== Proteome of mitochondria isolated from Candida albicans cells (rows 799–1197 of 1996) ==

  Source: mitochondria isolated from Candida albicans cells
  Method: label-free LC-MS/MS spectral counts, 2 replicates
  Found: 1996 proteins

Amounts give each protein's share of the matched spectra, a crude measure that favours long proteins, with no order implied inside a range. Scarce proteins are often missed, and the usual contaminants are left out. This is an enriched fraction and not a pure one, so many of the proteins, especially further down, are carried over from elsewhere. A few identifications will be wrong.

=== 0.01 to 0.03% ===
  ABP1 – Abp1p
  ACP1 – Acyl carrier protein
  ADE4 – Amidophosphoribosyltransferase
  AEP1 – ATPase expression protein 1
  AGE3 – Age3p
  AHA1 – Aha1p
  AHP1 – Thioredoxin peroxidase
  ALA1 – Alanine--tRNA ligase
  ALD6 – methylmalonate-semialdehyde dehydrogenase (CoA acylating)
  ALG11 – GDP-Man:Man(3)GlcNAc(2)-PP-Dol alpha-1,2-mannosyltransferase
  ALG2 – Alpha-1,3/1,6-mannosyltransferase ALG2
  AMS1 – alpha-mannosidase
  AOX2 – Alternative oxidase
  APR1 – Aspartate protease
  ARC19 – Actin-related protein 2/3 complex subunit 4
  ARC35 – Arp2/3 complex 34 kDa subunit
  ARC40 – Actin-related protein 2/3 complex subunit
  ARF3 – Arf3p
  ARH2 – NADPH-adrenodoxin reductase
  ARO4 – Phospho-2-dehydro-3-deoxyheptonate aldolase, tyrosine-inhibited
  ASR1 – Asr1p
  ATG27 – Autophagy-related protein 27
  ATM1 – Iron-sulfur clusters transporter ATM1, mitochondrial
  ATO2 – Ato2p
  ATP17 – F1F0 ATP synthase subunit f
  ATP23 – Mitochondrial inner membrane protease ATP23
  ATP25 – ATPase synthesis protein 25, mitochondrial
  AYR2 – Ayr2p
  BEM2 – Bem2p
  BFR1 – Bfr1p
  CAALFM_C100160CA – RRM domain-containing protein
  CAALFM_C100470CA – N-acetylphosphatidylethanolamine-hydrolyzing phospholipase D
  CAALFM_C101090CA – Small ribosomal subunit protein mS33
  CAALFM_C101300WA – Thioredoxin-like protein 1
  CAALFM_C101590CA – DNA-directed RNA polymerase subunit beta
  CAALFM_C102500WA – Protein FMP32, mitochondrial
  CAALFM_C103440CA – Aldehyde dehydrogenase domain-containing protein
  CAALFM_C105190CA – Uncharacterized protein
  CAALFM_C105790WA – Uncharacterized protein
  CAALFM_C106480CA – PRA1 family protein
  CAALFM_C106640CA – Uncharacterized protein
  CAALFM_C106770WA – Oxidoreductase
  CAALFM_C107160CA – Uncharacterized protein
  CAALFM_C107820WA – Mitochondrial thiamine pyrophosphate carrier 1
  CAALFM_C108630WA – Mtf2-like C-terminal domain-containing protein
  CAALFM_C108680CA – Calcium-binding protein NCS-1
  CAALFM_C108900WA – Uncharacterized protein
  CAALFM_C109430WA – DUF221-domain-containing protein
  CAALFM_C109440WA – inorganic diphosphatase
  CAALFM_C109520CA – Uncharacterized protein
  CAALFM_C109570WA – Protein arginine methyltransferase NDUFAF7
  CAALFM_C110250CA – Uncharacterized protein
  CAALFM_C110890CA – Uncharacterized protein
  CAALFM_C111120CA – Protein GVP36
  CAALFM_C112140WA – CoA-binding domain-containing protein
  CAALFM_C112250CA – Uncharacterized protein
  CAALFM_C113270WA – Nicotinamide-nucleotide adenylyltransferase
  CAALFM_C114500CA – Polyamine acetyltransferase
  CAALFM_C200180CA – Uricase
  CAALFM_C200600CA – Scaffold protein Nfu/NifU N-terminal domain-containing protein
  CAALFM_C200760CA – Uncharacterized protein
  CAALFM_C201070WA – DNA-directed RNA polymerase I subunit
  CAALFM_C201720CA – COX assembly mitochondrial protein
  CAALFM_C201740CA – Large ribosomal subunit protein mL60
  CAALFM_C202170WA – Uncharacterized protein
  CAALFM_C202540WA – rRNA biogenesis protein RRP5
  CAALFM_C203290WA – Solute carrier family 66 member 3
  CAALFM_C204160WA – Transcriptional regulatory protein
  CAALFM_C204380CA – Folylpolyglutamate synthase
  CAALFM_C204850CA – SH3 domain-containing protein
  CAALFM_C205020WA – Early meiotic induction protein 1
  CAALFM_C205170WA – Thioesterase domain-containing protein
  CAALFM_C205290CA – GOLD domain-containing protein
  CAALFM_C205570CA – Enoyl reductase (ER) domain-containing protein
  CAALFM_C205980CA – Uncharacterized protein
  CAALFM_C207540WA – Uncharacterized protein
  CAALFM_C207800WA – Cytochrome B pre-mRNA-processing protein 6
  CAALFM_C209960WA – Sulfurtransferase
  CAALFM_C209970CA – Glucosamine/galactosamine-6-phosphate isomerase domain-containing protein
  CAALFM_C210050WA – ubiquitinyl hydrolase 1
  CAALFM_C300470WA – Calcineurin-like phosphoesterase domain-containing protein
  CAALFM_C301120WA – Methyltransferase type 11 domain-containing protein
  CAALFM_C301540WA – HIG1 domain-containing protein
  CAALFM_C301680CA – Uncharacterized protein
  CAALFM_C303560WA – Aminopeptidase
  CAALFM_C303680WA – sphinganine-1-phosphate aldolase
  CAALFM_C303920WA – Uncharacterized protein
  CAALFM_C304590WA – RNA-binding protein
  CAALFM_C304630WA – Mitochondrial thiamine pyrophosphate carrier 1
  CAALFM_C306290WA – YMC020W-like alpha/beta hydrolase domain-containing protein
  CAALFM_C306540CA – Uncharacterized protein
  CAALFM_C306750WA – Translocon subunit
  CAALFM_C306860CA – 2-dehydropantolactone reductase
  CAALFM_C400230WA – Uncharacterized protein
  CAALFM_C400410WA – Endoplasmic reticulum transmembrane protein
  CAALFM_C400710WA – AAA protein C-terminal winged helix domain-containing protein
  CAALFM_C401020CA – PIN domain-containing protein
  CAALFM_C401660WA – Nucleoporin Nup120/160 beta-propeller domain-containing protein
  CAALFM_C401730CA – Tubulin tyrosine ligase
  CAALFM_C401840CA – Dienelactone hydrolase domain-containing protein
  CAALFM_C402160CA – ABC1 atypical kinase-like domain-containing protein
  CAALFM_C403050CA – Gly-Xaa carboxypeptidase
  CAALFM_C403290WA – XPG-I domain-containing protein
  CAALFM_C403320WA – Uncharacterized protein
  CAALFM_C403370CA – SRPBCC domain-containing protein
  CAALFM_C403700WA – Major facilitator superfamily (MFS) profile domain-containing protein
  CAALFM_C403850WA – FG-nucleoporin
  CAALFM_C404440WA – Sec63 complex subunit
  CAALFM_C406740CA – UBX domain-containing protein
  CAALFM_C500080CA – Coatomer subunit epsilon
  CAALFM_C500090CA – Uncharacterized protein
  CAALFM_C500130CA – Large ribosomal subunit protein uL14m
  CAALFM_C500160WA – Uncharacterized protein
  CAALFM_C500850CA – IMS import disulfide relay-system CHCH-CHCH-like Cx9C domain-containing protein
  CAALFM_C501190WA – FIST domain-containing protein
  CAALFM_C502040WA – Protoheme IX farnesyltransferase, mitochondrial
  CAALFM_C502660CA – JAB1/MPN/MOV34 metalloenzyme domain-containing protein
  CAALFM_C503410CA – Mitochondrial 54S ribosomal protein YmL20
  CAALFM_C504420WA – Phospholipid scramblase
  CAALFM_C600250WA – AB hydrolase-1 domain-containing protein
  CAALFM_C600360CA – Mitochondrial intermembrane space cysteine motif-containing protein MIX23
  CAALFM_C601210WA – Uncharacterized protein
  CAALFM_C601460CA – DnaJ-related protein SCJ1
  CAALFM_C602030CA – ATP-dependent (S)-NAD(P)H-hydrate dehydratase
  CAALFM_C602330WA – Uncharacterized protein
  CAALFM_C602410WA – NAD(+) diphosphatase
  CAALFM_C602470WA – Signal recognition particle subunit SRP72
  CAALFM_C602930WA – Inner nuclear membrane protein SRC1
  CAALFM_C603380WA – K Homology domain-containing protein
  CAALFM_C604100WA – Phosphatidylinositol-binding protein
  CAALFM_C604280WA – Ubiquitin-conjugating enzyme E2 1
  CAALFM_C604550CA – STAS domain-containing protein
  CAALFM_C700300WA – Ubiquinone biosynthesis protein
  CAALFM_C700340CA – Importin N-terminal domain-containing protein
  CAALFM_C701030CA – mRNA-binding protein
  CAALFM_C701440WA – Bola-like protein
  CAALFM_C701610WA – Cytochrome c oxidase assembly factor 3
  CAALFM_C701710WA – Vacuolar sorting protein Vps3844 C-terminal domain-containing protein
  CAALFM_C703000CA – Large ribosomal subunit protein bL21m
  CAALFM_C703480WA – Arf family guanine nucleotide exchange factor
  CAALFM_C703590CA – Ethionine resistance-conferring protein 1
  CAALFM_C703640CA – asparagine--tRNA ligase
  CAALFM_C703660CA – proline--tRNA ligase
  CAALFM_C703800WA – Protein RER1
  CAALFM_C704260WA – Ribosome dissociation factor GTPase
  CAALFM_CR00690CA – Uncharacterized protein
  CAALFM_CR01080WA – LAA1-like C-terminal TPR repeats domain-containing protein
  CAALFM_CR01300WA – Uncharacterized protein
  CAALFM_CR02570CA – Triglyceride lipase
  CAALFM_CR02610CA – FG-nucleoporin
  CAALFM_CR03000CA – Thioredoxin domain-containing protein
  CAALFM_CR03020CA – 5'-deoxynucleotidase
  CAALFM_CR03600CA – Coatomer subunit zeta
  CAALFM_CR03860CA – Mitochondrial inner membrane i-AAA protease supercomplex subunit MGR3
  CAALFM_CR04580WA – Large ribosomal subunit protein bL32m
  CAALFM_CR05030WA – Outer spore wall assembly protein SHE10
  CAALFM_CR05450CA – Mitochondrial fission process protein 1
  CAALFM_CR05860WA – DUF2470 domain-containing protein
  CAALFM_CR06040WA – non-specific serine/threonine protein kinase
  CAALFM_CR07200WA – Protein arginine methyltransferase NDUFAF7
  CAALFM_CR07660CA – Signal recognition particle receptor subunit beta
  CAALFM_CR07700WA – Protein kinase domain-containing protein
  CAALFM_CR07760WA – Small ribosomal subunit protein uS19m
  CAALFM_CR07780WA – Alcohol dehydrogenase-like N-terminal domain-containing protein
  CAALFM_CR08130WA – Mitochondrial ATPase complex subunit ATP10
  CAALFM_CR08640CA – serine C-palmitoyltransferase
  CAALFM_CR08670CA – 3,2-trans-enoyl-CoA isomerase
  CAALFM_CR09330CA – Uncharacterized protein
  CAALFM_CR09590WA – Ubiquinone biosynthesis protein
  CAALFM_CR10800CA – Uncharacterized protein
  CAP01 – F-actin-capping protein subunit alpha
  CAR2 – Ornithine aminotransferase
  CAS4 – Cas4p
  CBF5 – H/ACA ribonucleoprotein complex subunit CBF5
  CBP1 – Corticosteroid-binding protein
  CCR4 – CCR4-Not complex 3'-5'-exoribonuclease subunit Ccr4
  CDC46 – DNA replication licensing factor MCM5
  CDS1 – Phosphatidate cytidylyltransferase
  CHA1 – L-serine ammonia-lyase
  CHS3 – chitin synthase
  CMD1 – Calmodulin
  COQ5 – 2-methoxy-6-polyprenyl-1,4-benzoquinol methylase, mitochondrial
  CRL1 – Rho family GTPase
  CTR9 – RNA polymerase-associated protein CTR9
  CUB1 – Uncharacterized protein
  CWH41 – Mannosyl-oligosaccharide glucosidase
  CWH43 – Cwh43p
  CYC3 – Holocytochrome c-type synthase
  CYR1 – Adenylate cyclase
  DBP2 – ATP-dependent RNA helicase DBP2
  DCW1 – Mannan endo-1,6-alpha-mannosidase DCW1
  DFG5 – Mannan endo-1,6-alpha-mannosidase DFG5
  DOA1 – Doa1p
  DRS1 – ATP-dependent RNA helicase DRS1
  ECM17 – Sulfite reductase
  ECM39 – Mannosyltransferase
  EFR3 – Protein EFR3
  EMP70 – Transmembrane 9 superfamily member
  ERG2 – C-8 sterol isomerase ERG2
  ERG25 – C-4 methylsterol oxidase
  ERG27 – 3-keto-steroid reductase ERG27
  ERG7 – Lanosterol synthase
  ERV46 – Endoplasmic reticulum-Golgi intermediate compartment protein
  FAA2-1 – Faa2-1p
  FAA2-3 – Faa2-3p
  FAS2 – Fatty acid synthase subunit alpha
  FET34 – Ferroxidase
  FLU1 – Major facilitator superfamily multidrug transporter FLU1
  FMA1 – Fma1p
  FRE10 – ferric-chelate reductase (NADPH)
  FRE7 – Fre7p
  FTR1 – High-affinity iron permease
  GAD1 – Glutamate decarboxylase
  GAL1 – Galactokinase
  GAL7 – Galactose-1-phosphate uridylyltransferase
  GCD11 – Eukaryotic translation initiation factor 2 subunit gamma
  GCN20 – AAA family ATPase
  GEP3 – Genetic interactor of prohibitins 3, mitochondrial
  GGA2 – Phosphatidylinositol 4-phosphate-binding protein
  GLK1 – Phosphotransferase
  GLN1 – Glutamine synthetase
  GLX3 – Glyoxalase 3
  GPA2 – Guanine nucleotide-binding protein subunit alpha
  GSY1 – Glycogen [starch] synthase
  GUF1 – Translation factor GUF1, mitochondrial
  HAS1 – ATP-dependent RNA helicase HAS1
  HEM14 – Protoporphyrinogen oxidase
  HGH1 – Hgh1p
  HNT1 – Adenosine 5'-monophosphoramidase HNT1
  HOM3 – Aspartokinase
  HOM6 – Homoserine dehydrogenase
  HSM3 – DNA mismatch repair protein HSM3
  HSP70 – Heat shock protein HSP70
  HTA1 – Histone H2A.1
  IFE2 – Ife2p
  IFG3 – Ifg3p
  IFM1 – Translation initiation factor IF-2, mitochondrial
  KEM1 – 5'-3' exoribonuclease 1
  KIN2 – non-specific serine/threonine protein kinase
  LAB5 – Lipoyl synthase, mitochondrial
  LAG1 – Sphingosine N-acyltransferase
  LAP41 – Metalloaminopeptidase
  LCB4 – Sphinganine kinase
  LEU1 – 3-isopropylmalate dehydratase
  LEU4 – 2-isopropylmalate synthase
  LEU5 – Mitochondrial thiamine pyrophosphate carrier 1
  LRO1 – Phospholipid:diacylglycerol acyltransferase
  MAK21 – RNA-binding ribosome biosynthesis protein
  MBF1 – Multiprotein-bridging factor 1
  MCD4 – GPI ethanolamine phosphate transferase 1
  MCU1 – Mcu1p
  MDL2 – Mdl2p
  MET6 – 5-methyltetrahydropteroyltriglutamate--homocysteine methyltransferase
  MGR1 – Mitochondrial inner membrane i-AAA protease complex subunit MGR1
  MHP1 – Mhp1p
  MIA40 – Mitochondrial intermembrane space import and assembly protein 40
  MKC1 – Mitogen-activated protein kinase MKC1
  MLC1 – Mlc1p
  MNN26 – Alpha-1,2-mannosyltransferase MNN26
  MNN9 – Mannan polymerase complex subunit MNN9
  MNR2 – Mg(2+) transporter
  MRPL33 – Large ribosomal subunit protein uL30m
  MSC7 – Meiotic recombination directing protein
  MSK1 – Lysyl-tRNA synthetase
  MST1 – threonine--tRNA ligase
  MSW1 – Tryptophan--tRNA ligase, mitochondrial
  MTG1 – GTPase
  MVP1 – Sorting nexin MVP1
  MZM1 – Mitochondrial zinc maintenance protein 1, mitochondrial
  NAD1 – NADH-ubiquinone oxidoreductase chain 1
  NAD3 – NADH-ubiquinone oxidoreductase chain 3
  NAT10 – RNA cytidine acetyltransferase
  NAT2 – Nat2p
  NCR1 – Sphingolipid transporter
  NDU1 – NADH dehydrogenase (Ubiquinone) complex I, assembly factor 6
  NHP6 – Non-histone chromosomal protein 6
  NMT1 – Glycylpeptide N-tetradecanoyltransferase
  NOC2 – mRNA-binding ribosome synthesis protein
  NOG1 – Nucleolar GTP-binding protein 1
  NUP49 – FG-nucleoporin
  NUP82 – Linker nucleoporin
  OCT1 – Mitochondrial intermediate peptidase
  PAM18 – Mitochondrial import inner membrane translocase subunit TIM14
  PAN1 – Actin cytoskeleton-regulatory complex protein PAN1
  PCT1 – choline-phosphate cytidylyltransferase
  PDR16 – SEC14 homolog 3
  PDX3 – pyridoxal 5'-phosphate synthase
  PEX3 – Peroxin-3
  PEX5 – Peroxisomal targeting signal receptor
  PKC1 – Protein kinase C-like 1
  PLB3 – Lysophospholipase
  PMC1 – Calcium-transporting ATPase
  POB3 – FACT complex subunit POB3
  PPR11 – Mitochondrial group I intron splicing factor CCM1
  PR26 – 26S proteasome regulatory subunit 6B homolog
  PRD1 – Metalloendopeptidase
  PRS – proline--tRNA ligase
  PSD1 – Phosphatidylserine decarboxylase proenzyme 1, mitochondrial
  PTH1 – Phosphatidate cytidylyltransferase, mitochondrial
  PTR22 – Ptr22p
  QCE1 – Uncharacterized protein
  QCR10 – Cytochrome b-c1 complex subunit 10, mitochondrial
  RAD51 – DNA repair protein RAD51 homolog
  RAX1 – Rax1p
  RCF1 – Respiratory supercomplex factor 1, mitochondrial
  RCK2 – non-specific serine/threonine protein kinase
  REX2 – Rex2p
  RFA1 – Replication protein A subunit
  RFC2 – Replication factor C subunit 2
  RHR2 – Glycerol-1-phosphatase
  RNA1 – GTPase-activating protein
  RNR22 – Rnr22p
  RPL11 – Large ribosomal subunit protein uL5
  RPL17B – Large ribosomal subunit protein uL22
  RPL18 – Large ribosomal subunit protein eL18
  RPL22B – Large ribosomal subunit protein eL22
  RPL24A – Large ribosomal subunit protein eL24
  RPL25 – Large ribosomal subunit protein uL23
  RPL26B – Large ribosomal subunit protein uL24
  RPL28 – Large ribosomal subunit protein uL15
  RPL30 – Large ribosomal subunit protein eL30
  RPL31B – Large ribosomal subunit protein eL31
  RPL35 – Large ribosomal subunit protein uL29
  RPL36 – Large ribosomal subunit protein eL36
  RPN1 – 26S proteasome regulatory subunit RPN1
  RPN12 – Proteasome regulatory particle lid subunit
  RPN3 – Proteasome regulatory particle lid subunit
  RPN6 – Proteasome regulatory particle lid subunit
  RPN9 – Proteasome regulatory particle lid subunit
  RPP2A – Ribosomal protein P2A
  RPS12 – Small ribosomal subunit protein eS12
  RPS16A – Small ribosomal subunit protein uS9
  RPS17B – Small ribosomal subunit protein eS17
  RPS20 – Small ribosomal subunit protein uS10
  RPS21 – Small ribosomal subunit protein uS5
  RPS22A – Small ribosomal subunit protein uS8A
  RPS25B – Small ribosomal subunit protein eS25
  RPS27 – Small ribosomal subunit protein eS27
  RSC2 – Chromatin structure-remodeling complex subunit RSC1
  RSM22 – Mitochondrial 37S ribosomal protein RSM22
  RVS161 – Regulator of cytoskeleton and endocytosis RVS161
  SAM35 – SAM complex subunit
  SAM37 – SAM complex subunit
  SBA1 – Hsp90 cochaperone
  SCS7 – Ceramide very long chain fatty acid hydroxylase
  SEC10 – Exocyst subunit
  SEC11 – Signal peptidase complex catalytic subunit SEC11
  SEC12 – Guanine nucleotide-exchange factor SEC12
  SEC8 – Exocyst complex component Sec8
  SFH5 – Phosphatidylinositol transfer protein SFH5
  SHM2 – Serine hydroxymethyltransferase, cytosolic
  SHY1 – SURF1-like protein
  SKP1 – E3 ubiquitin ligase complex SCF subunit
  SMF3 – Divalent metal ion transporter
  SNF12 – Uncharacterized protein
  SNF4 – 5'-AMP-activated protein kinase subunit gamma
  SNZ1 – pyridoxal 5'-phosphate synthase (glutamine hydrolyzing)
  SOD3 – Superoxide dismutase
  SPA2 – Spa2p
  SPT5 – Transcription elongation factor SPT5
  SPT6 – Transcription elongation factor SPT6
  SRP54 – Signal recognition particle 54 kDa protein
  SUV3 – ATP-dependent RNA helicase SUV3, mitochondrial
  TAF14 – TATA-binding protein-associated factor
  TAZ1 – Tafazzin family protein
  TIF3 – Tif3p
  TIM12 – Mitochondrial import inner membrane translocase subunit
  TIM13 – Mitochondrial import inner membrane translocase subunit TIM13
  TIM21 – Mitochondrial import inner membrane translocase subunit TIM21
  TIM22 – Mitochondrial import inner membrane translocase subunit TIM22
  TIM8 – Mitochondrial import inner membrane translocase subunit TIM8
  TMA19 – Translationally-controlled tumor protein homolog
  TOM7 – Tom7p
  TPK2 – cAMP-dependent protein kinase
  TPM2 – Tropomyosin
  TPS2 – Trehalose-phosphatase
  TTR1 – Dithiol glutaredoxin
  UBC13 – E2 ubiquitin-conjugating enzyme
  UBC4 – E2 ubiquitin-conjugating enzyme
  UME1 – Ume1p
  USO6 – Uso6p
  UTP22 – U3 small nucleolar RNA-associated protein 22
  VCX1 – Vacuolar calcium ion transporter
  VID27 – Vid27p
  VIP1 – Inositol hexakisphosphate and diphosphoinositol-pentakisphosphate kinase
  VMA10 – V-type proton ATPase subunit G
  VMA7 – V-type proton ATPase subunit F
  VPS21 – Rab family GTPase
  VPS4 – Vacuolar protein sorting-associated protein 4
  VRG4 – GDP-mannose transporter
  VTI1 – V-SNARE protein
  WRS1 – Tryptophan--tRNA ligase, cytoplasmic
  YCK22 – non-specific serine/threonine protein kinase
  YCP4 – NAD(P)H quinone oxidoreductase YCP4
  YPT31 – Rab family GTPase
  YPT72 – Rab family GTPase
  ZPR1 – Zinc finger-containing protein
  ZRC1 – Zn(2+) transporter
  ZUO1 – Zuotin